**Os02g0189000 (Os02g0189000 protein), Oryza sativa [Q6YUV4]**

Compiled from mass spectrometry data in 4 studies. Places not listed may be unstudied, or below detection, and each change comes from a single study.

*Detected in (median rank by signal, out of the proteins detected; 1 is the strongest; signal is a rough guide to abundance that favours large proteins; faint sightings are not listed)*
seedling [no. 1600 of 4200 (1 study)]
leaf [no. 2700 of 7500 (3 studies, 1900 to 3100)]

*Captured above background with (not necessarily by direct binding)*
pull-down from GPX1-overexpressing line vs wild type [pull-downs from native extracts of 2-week-old rice seedlings]: 3.4× (n=3)